Homo sapiens FMNL2 Formin-like protein 2 (entries 1 to 261 of 523)

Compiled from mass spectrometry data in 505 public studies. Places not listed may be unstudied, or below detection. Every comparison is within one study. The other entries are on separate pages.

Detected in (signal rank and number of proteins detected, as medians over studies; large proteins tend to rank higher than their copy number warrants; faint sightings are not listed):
- perirhinal cortex [rank 55 of 4900 (1 study)]
- stem cell-derived cardiomyocyte aggregates [rank 260 of 4000 (1 study)]
- prefrontal cortex [rank 580 of 8500 (1 study)]
- iPSC-derived neuronal cells [rank 730 of 7600 (1 study)]
- white matter [rank 400 of 2000 (6 studies, 350 to 680)]
- pleura [rank 700 of 5500 (1 study)]
- brainstem [rank 590 of 4000 (1 study)]
- iPSC-derived neural cells [rank 910 of 8300 (1 study)]
- K029A cells [rank 890 of 6600 (1 study)]
- entorhinal cortex [rank 770 of 4800 (1 study)]
- hippocampus [rank 720 of 4100 (4 studies, 600 to 1100)]
- proximal tubular epithelial cells [rank 930 of 6400 (1 study)]
- substantia nigra [rank 850 of 4800 (3 studies, 670 to 1100)]
- ARPE-19 cells [rank 1200 of 8300 (1 study)]
- renal proximal tubular epithelial cells [rank 1100 of 7500 (1 study)]
- renal proximal tubular epithelial cells (Homo sapiens with BK polyomavirus) [rank 1100 of 7500 (1 study)]
- induced neurons [rank 1200 of 7600 (3 studies, 650 to 1900)]
- KCNR cells [rank 1300 of 8700 (1 study)]
- brain [rank 930 of 4700 (5 studies, 280 to 1700)]
- blastocyst [rank 1000 of 5800 (1 study)]
- keratinocytes [rank 930 of 4500 (2 studies, 240 to 1600)]
- CA1 region of hippocampus [rank 1000 of 5300 (1 study)]
- MAST109 cells [rank 1300 of 8700 (1 study)]
- GSC456 glioblastoma stem cells [rank 1200 of 7000 (1 study)]
- cerebral cortex [rank 1100 of 5500 (5 studies, 620 to 1700)]
- diffuse intrinsic pontine glioma cells [rank 960 of 3800 (1 study)]
- embryoid bodies [rank 1300 of 7200 (1 study)]
- glioblastoma tumor [rank 880 of 3100 (1 study)]
- temporal cortex [rank 1100 of 4800 (2 studies, 1000 to 1200)]
- trigeminal ganglion [rank 770 of 2300 (1 study)]
- kidney tubular epithelial cells [rank 1600 of 9200 (1 study)]
- LGG275 astrocytoma cells [rank 1200 of 5300 (1 study)]
- MEL202 R625G-DEG cells [rank 1500 of 7900 (1 study)]
- A-498 cells [rank 1400 of 7400 (1 study)]
- skeletal muscle myotubes [rank 990 of 3600 (1 study)]
- iPSC-derived neurons [rank 1400 of 6900 (5 studies, 920 to 2900)]
- meninges [rank 980 of 3100 (1 study)]
- premotor cortex [rank 1100 of 3700 (1 study)]
- medulloblastoma tumor [rank 1600 of 8300 (1 study)]
- HFFF-TERT fibroblasts (Homo sapiens with human cytomegalovirus) [rank 1500 of 7300 (1 study)]
- THP-1 macrophages (Homo sapiens with Vaccinia virus) [rank 1500 of 7200 (1 study)]
- Mast97 cells [rank 1700 of 8700 (1 study)]
- CD4+ T cells [rank 1700 of 7700 (2 studies, 1000 to 2400)]
- cortical organoids [rank 1400 of 4900 (3 studies, 780 to 1500)]
- iPSC-derived microglia [rank 1600 of 6500 (3 studies, 1300 to 1700)]
- midbrain organoids [rank 1300 of 4400 (2 studies, 870 to 1800)]
- urothelial cells [rank 1800 of 7500 (1 study)]
- hippocampal graft (Homo sapiens with Mus musculus) [rank 1800 of 7600 (1 study)]
- podocytes [rank 1100 of 2900 (1 study)]
- urothelial cells (Homo sapiens with BK polyomavirus) [rank 1800 of 7500 (1 study)]
- sensorimotor cortex [rank 1200 of 3200 (1 study)]
- Hs 578T cells [rank 1600 of 5800 (1 study)]
- motor cortex [rank 1200 of 3000 (1 study)]
- fibroblasts (Homo sapiens with Human betaherpesvirus 5) [rank 1900 of 6900 (1 study)]
- dermal microvascular endothelial cells [rank 1900 of 6700 (2 studies, 1800 to 1900)]
- olfactory bulb [rank 1300 of 3000 (2 studies, 1000 to 1500)]
- JHOC-5 cells [rank 1900 of 6900 (2 studies, 860 to 2900)]
- middle temporal gyrus [rank 1300 of 3200 (1 study)]
- iPSC-derived macrophages [rank 1700 of 5300 (3 studies, 1000 to 2000)]
- high-grade glioma [rank 1400 of 3500 (2 studies, 1000 to 1800)]
- SEM cells [rank 2100 of 8100 (1 study)]
- NB1 cells [rank 2200 of 8300 (2 studies, 1800 to 2600)]
- ovarian clear cell carcinoma cells [rank 1900 of 6100 (1 study)]
- placenta barrier model [rank 2000 of 7000 (1 study)]
- SK-HEP-1 cells [rank 1500 of 3600 (1 study)]
- iPSC-derived dopaminergic neurons [rank 2300 of 8800 (1 study)]
- HT-1080 cells [rank 2300 of 8500 (2 studies)]
- macrophages [rank 1500 of 3900 (1 study)]
- CuFi-5 cells [rank 1500 of 3700 (1 study)]
- articular chondrocytes [rank 2100 of 7200 (1 study)]
- A549 cells (Homo sapiens with Simian adenovirus Y25 with Severe acute respiratory syndrome coronavirus 2) [rank 2000 of 6400 (1 study)]
- iPSC-derived astrocytes (Homo sapiens with JC polyomavirus) [rank 2200 of 7600 (1 study)]
- iPSC-derived astrocytes [rank 2100 of 6800 (4 studies, 940 to 3000)]
- Purkinje cells [rank 1500 of 3400 (1 study)]
- HEK293T cells (Homo sapiens with Severe acute respiratory syndrome coronavirus 2) [rank 1800 of 5200 (1 study)]
- HCCLM3 cells [rank 1900 of 5800 (1 study)]
- MIA PaCa-2 cells [rank 2000 of 6100 (9 studies, middle half 1800 to 3000)]
- N/TERT-1 keratinocytes [rank 2100 of 6900 (1 study)]
- SKOV3-IP1 cells [rank 2000 of 6300 (1 study)]
- cerebellum [rank 1600 of 3700 (5 studies, 610 to 1900)]
- RMG-1 cells [rank 1300 of 2500 (1 study)]
- foreskin fibroblasts [rank 2200 of 7200 (1 study)]
- retinal pigment epithelium [rank 2200 of 7100 (1 study)]
- glioblastoma cells [rank 2200 of 6800 (4 studies, 480 to 4200)]
- frontal cortex [rank 1600 of 3900 (4 studies, 1400 to 1700)]
- temporal lobe [rank 1600 of 3800 (1 study)]
- valve interstitial cells [rank 2300 of 7600 (1 study)]
- SK-OV-3 cells [rank 1900 of 4800 (3 studies, 1600 to 2400)]
- parietal cortex [rank 1600 of 3700 (1 study)]
- iPSC-derived retinal pigment epithelium [rank 2400 of 7600 (1 study)]
- SK-N-BE(2) cells [rank 2000 of 5600 (1 study)]
- COR-L24 cells [rank 2500 of 8500 (1 study)]
- SW1990 cells [rank 2300 of 7000 (1 study)]
- SH-SY5Y cells [rank 2500 of 8000 (10 studies, middle half 1600 to 3100)]
- UPMD2 cells [rank 1600 of 3200 (1 study)]
- medulla oblongata [rank 1500 of 2900 (1 study)]
- cortical plate [rank 1400 of 2600 (1 study)]
- soleus muscle [rank 2100 of 5800 (1 study)]
- craniopharyngioma [rank 2000 of 5300 (1 study)]
- BT-549 cells [rank 2400 of 7200 (2 studies, 2300 to 2500)]
- 143B cells [rank 1900 of 4500 (1 study)]
- liver sinusoidal endothelial cells [rank 2300 of 6800 (1 study)]
- cancer cell lines [rank 2400 of 6900 (2 studies, 1500 to 3200)]
- THP-1 macrophages [rank 2100 of 5500 (6 studies, 1400 to 2600)]
- SNU-387 cells [rank 2300 of 6300 (2 studies, 1800 to 2800)]
- microglia [rank 2400 of 7200 (1 study)]
- ovary [rank 1700 of 3600 (2 studies, 1100 to 2400)]
- lung endothelial cells [rank 2700 of 8500 (1 study)]
- adrenal gland [rank 2400 of 6900 (2 studies, 2100 to 2800)]
- HepG2 cells [rank 2500 of 7200 (15 studies, middle half 2200 to 2600)]
- NCI-H1568 cells [rank 2500 of 7200 (1 study)]
- dorsolateral prefrontal cortex [rank 1600 of 2800 (1 study)]
- differentiated neural progenitor cells [rank 2300 of 5900 (1 study)]
- cholangiocytes [rank 2600 of 7500 (1 study)]
- A375 cells [rank 2400 of 6200 (10 studies, middle half 2200 to 3000)]
- H1299 cells [rank 2600 of 7300 (3 studies, 1600 to 5400)]
- occipital cortex [rank 1900 of 3800 (1 study)]
- NCI-H2030 cells [rank 2300 of 5600 (2 studies, 2200 to 2300)]
- kidney endothelial cells [rank 2800 of 8500 (1 study)]
- HepAD38 cells [rank 2000 of 4400 (1 study)]
- RCC4 cells [rank 2400 of 6300 (1 study)]
- SiHa cells (Homo sapiens with Human papillomavirus type 16) [rank 1900 of 3900 (1 study)]
- WM239A cells [rank 2600 of 7200 (1 study)]
- NALM-6 cells [rank 2800 of 8100 (1 study)]
- cancer-associated fibroblasts [rank 2500 of 6400 (1 study)]
- cardiac endothelial cells [rank 2900 of 8400 (1 study)]
- blood outgrowth endothelial cells [rank 2900 of 8300 (1 study)]
- medulloblastoma [rank 2800 of 7700 (2 studies, 1600 to 3900)]
- Huh7 cells (Homo sapiens with MERS coronavirus) [rank 2600 of 6900 (1 study)]
- liver endothelial cells [rank 2900 of 8400 (1 study)]
- amnion [rank 1400 of 2100 (1 study)]
- pancreatic cancer cells [rank 2700 of 7000 (2 studies, 1600 to 3700)]
- pluripotent stem cell-derived neurons [rank 2000 of 4100 (1 study)]
- cerebral organoids [rank 2600 of 6800 (5 studies, 2000 to 3900)]
- meningioma [rank 1500 of 2100 (1 study)]
- lentoid bodies [rank 3000 of 8700 (1 study)]
- KM12 cells [rank 2600 of 6700 (1 study)]
- GAMG cells [rank 2700 of 7000 (2 studies, 2400 to 3000)]
- PEO1 cells [rank 2600 of 6300 (1 study)]
- SUM159PT cells [rank 2600 of 6400 (3 studies, 2600 to 3500)]
- WI-38 cells [rank 1600 of 2500 (1 study)]
- KYSE-270 cells [rank 3000 of 8300 (1 study)]
- DKFZ-BT40 cells [rank 2500 of 5600 (1 study)]
- telencephalic organoids [rank 2500 of 5900 (1 study)]
- temporal artery [rank 2100 of 4200 (1 study)]
- 451Lu cells [rank 2100 of 4000 (1 study)]
- SU.86.86 cells [rank 3000 of 7900 (1 study)]
- SK-N-BE(2) cells (Homo sapiens with Human alphaherpesvirus 3) [rank 2500 of 5600 (1 study)]
- iPSC-derived cortical neurons [rank 2500 of 5500 (2 studies, 1600 to 3300)]
- monocyte-derived macrophages [rank 2500 of 5800 (5 studies, 2100 to 2900)]
- pancreatic islets [rank 2300 of 4700 (1 study)]
- AsPC-1 cells [rank 2800 of 6700 (1 study)]
- HFFF-TERT fibroblasts (Homo sapiens with Human betaherpesvirus 5) [rank 2900 of 7000 (2 studies, 1700 to 4000)]
- OV81.2 cells [rank 2900 of 7200 (1 study)]
- UMRC-2 cells [rank 1700 of 2400 (1 study)]
- MCF10A cells [rank 2900 of 7200 (5 studies, 660 to 3800)]
- neuroepithelial stem cells [rank 2000 of 3200 (1 study)]
- lung microvascular endothelial cells [rank 2300 of 4600 (1 study)]
- EA.hy926 cells [rank 3100 of 7900 (2 studies, 2700 to 3500)]
- HaCaT cells (Homo sapiens with Human alphaherpesvirus 1) [rank 2800 of 6600 (1 study)]
- frontal lobe [rank 1900 of 3000 (1 study)]
- SK-MEL-28 cells [rank 2900 of 7000 (2 studies, 1800 to 4000)]
- breast tumor [rank 2800 of 6700 (1 study)]
- brain microvascular endothelial cells [rank 2400 of 4900 (3 studies, 860 to 4300)]
- astrocytes [rank 2600 of 5600 (1 study)]
- fibroblasts (Homo sapiens with human cytomegalovirus) [rank 2900 of 6600 (1 study)]
- pancreatic tumor [rank 3200 of 8200 (2 studies, 3100 to 3300)]
- aortic endothelial cells [rank 3300 of 8600 (1 study)]
- U-87 MG cells [rank 3100 of 7900 (2 studies, 1900 to 4400)]
- Huh7 cells (Homo sapiens with SARS coronavirus) [rank 2900 of 6500 (1 study)]
- UM-UC-3 cells [rank 2600 of 5200 (1 study)]
- T24 cells [rank 3100 of 7700 (2 studies, 2700 to 3600)]
- differentiated neurons [rank 2000 of 3200 (1 study)]
- HUVEC-CS cells [rank 2800 of 5900 (1 study)]
- UPMM3 cells [rank 2000 of 3200 (1 study)]
- trophoblast stem cells [rank 2600 of 5200 (2 studies, 1500 to 3700)]
- lung [rank 3100 of 7300 (4 studies, 980 to 3500)]
- coronary artery smooth muscle cells [rank 2300 of 4000 (1 study)]
- synovial membrane [rank 3000 of 7000 (1 study)]
- limbal epithelial stem cells [rank 2300 of 4100 (1 study)]
- NCI-H660 cells [rank 3500 of 9500 (1 study)]
- ovarian tumor [rank 3100 of 7300 (3 studies, 2900 to 3900)]
- fibroblasts [rank 3100 of 7300 (3 studies, 2000 to 3600)]
- RKO cells [rank 3100 of 7000 (5 studies, 1800 to 4400)]
- dentate gyrus [rank 2600 of 4900 (1 study)]
- low-grade serous ovarian cancer cells [rank 2100 of 3400 (1 study)]
- lymphoma cell lines [rank 3500 of 9100 (1 study)]
- HUVEC [rank 3200 of 7500 (4 studies, 2500 to 3700)]
- embryonic stem cells [rank 3200 of 7200 (5 studies, 2700 to 4600)]
- brain endothelial cells [rank 3400 of 8500 (1 study)]
- subcutaneous adipose tissue [rank 2600 of 4800 (2 studies)]
- tonsil [rank 2600 of 5000 (1 study)]
- mesenchymal stem cells [rank 3100 of 6900 (2 studies, 1600 to 4700)]
- astrocytes (Homo sapiens with Severe acute respiratory syndrome coronavirus 2) [rank 2800 of 5600 (1 study)]
- astrocytes (Homo sapiens with Human immunodeficiency virus 1 with Severe acute respiratory syndrome coronavirus 2) [rank 2800 of 5600 (1 study)]
- skeletal muscle fibers [rank 2100 of 3200 (1 study)]
- PANC-1 cells [rank 3200 of 7200 (4 studies, 2600 to 3700)]
- hepatic stellate cells [rank 3100 of 6400 (1 study)]
- A549 cells (Homo sapiens with Influenza A virus) [rank 3600 of 8600 (3 studies, 2200 to 4100)]
- occipital artery [rank 2500 of 4200 (1 study)]
- VL-17A cells [rank 3000 of 6100 (1 study)]
- bronchoalveolar lavage fluid [rank 2600 of 4600 (1 study)]
- OV231 cells [rank 3300 of 7200 (1 study)]
- MelJuSo cells [rank 3200 of 6700 (1 study)]
- osteosarcoma cells [rank 3300 of 7100 (1 study)]
- kidney tubules [rank 2800 of 5000 (1 study)]
- JJN-3 cells [rank 3700 of 8400 (1 study)]
- iPSC-derived cardioids [rank 2700 of 4600 (1 study)]
- HCC1937 cells [rank 2600 of 4100 (1 study)]
- A549 cells [rank 3400 of 7200 (15 studies, middle half 3000 to 3900)]
- kidney cortex [rank 3200 of 6200 (1 study)]
- OVCAR-3 cells [rank 3800 of 8700 (2 studies)]
- breast [rank 3300 of 6600 (2 studies, 2900 to 3700)]
- RS4;11 cells [rank 3100 of 5800 (1 study)]
- glioma stem cells [rank 3800 of 8500 (2 studies, 3100 to 4400)]
- BT40 cells [rank 2800 of 4600 (1 study)]
- PSN1 cells [rank 3900 of 8900 (1 study)]
- A673 cells [rank 3300 of 6300 (1 study)]
- RPTEC/TERT1 cells [rank 2600 of 4000 (1 study)]
- head and neck squamous cell carcinoma tumor [rank 3900 of 9200 (1 study)]
- anterior lens capsule [rank 3000 of 5500 (1 study)]
- SNU-C5 cells (Homo sapiens with Escherichia coli) [rank 3900 of 9100 (1 study)]
- TT cells [rank 3700 of 8100 (1 study)]
- lung adenocarcinoma cells [rank 3500 of 7100 (2 studies, 3000 to 4000)]
- thyroid gland [rank 2600 of 4000 (1 study)]
- exocrine pancreas [rank 3200 of 5800 (2 studies, 1700 to 4700)]
- liver metastasis [rank 3500 of 7000 (1 study)]
- brain organoids (Homo sapiens with Oropouche virus) [rank 3100 of 5200 (1 study)]
- SNU-C5 cells [rank 3800 of 8000 (1 study)]
- fibroblasts (Homo sapiens with Murine respirovirus) [rank 3600 of 7300 (1 study)]
- kidney tubulointerstitium [rank 3500 of 6800 (1 study)]
- neurons [rank 3200 of 5800 (1 study)]
- skin [rank 3000 of 5000 (2 studies, 2900 to 3100)]
- bone marrow mesenchymal stem cells [rank 3200 of 5500 (2 studies, 2800 to 3600)]
- MDA-MB-231 cells [rank 3400 of 6400 (13 studies, middle half 2100 to 3900)]
- endothelial colony forming cells [rank 3900 of 8300 (1 study)]
- EBC-1 cells [rank 3700 of 7100 (1 study)]
- SW480 cells [rank 4000 of 8500 (3 studies, 2900 to 5600)]
- iPSC-derived cardiomyocytes [rank 4600 of 11000 (1 study)]
- K562 cells [rank 4000 of 8100 (3 studies, 3300 to 4700)]
- LS180 cells [rank 4600 of 11000 (1 study)]
- double-positive cells [rank 3400 of 5800 (1 study)]
- Flp-In T-REx 293 cells [rank 4000 of 8300 (1 study)]
- HEK293 cells [rank 3800 of 7200 (15 studies, middle half 3200 to 4300)]
- gastric cancer cell lines [rank 3900 of 7500 (1 study)]
- trophectoderm-like cells [rank 4200 of 8600 (1 study)]
- ES-2 cells [rank 3100 of 4800 (1 study)]
- Caco-2 cells [rank 3700 of 6800 (3 studies, 2900 to 5000)]
- MDA-MB-468 cells [rank 4200 of 8800 (2 studies, 3300 to 5100)]
- DU145 cells [rank 3600 of 6200 (2 studies, 2800 to 4300)]
- metastatic pancreatic ductal adenocarcinoma tumor [rank 3800 of 7000 (1 study)]
- RC-K8 cells [rank 4000 of 7800 (1 study)]
- iPSC-derived midbrain dopaminergic neurons [rank 3700 of 6800 (2 studies, 3700 to 3800)]
- OECM-1 cells [rank 3700 of 6700 (1 study)]
- dermal lymphatic endothelial cells [rank 3100 of 4600 (1 study)]
- SK-N-SH cells (Homo sapiens with Severe acute respiratory syndrome coronavirus 2) [rank 3100 of 4600 (1 study)]
- NCI-H1975 cells [rank 4100 of 7900 (1 study)]
- bladder cancer cell lines [rank 3200 of 4900 (1 study)]
- LM2 cells [rank 3900 of 7400 (1 study)]
- ovarian carcinoma [rank 3000 of 4400 (1 study)]
- D283 Med cells [rank 4500 of 9600 (1 study)]